# MGAL_10B068449, non-specific serine/threonine protein kinase, Mytilus galloprovincialis [A0A8B6CMY8]

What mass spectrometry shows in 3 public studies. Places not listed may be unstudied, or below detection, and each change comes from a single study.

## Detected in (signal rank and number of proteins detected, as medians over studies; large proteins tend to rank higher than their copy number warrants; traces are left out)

hemocytes | no. 580 of 1100 (1 study)
gill | no. 1200 of 3600 (1 study)
oocytes | no. 1400 of 2700 (1 study)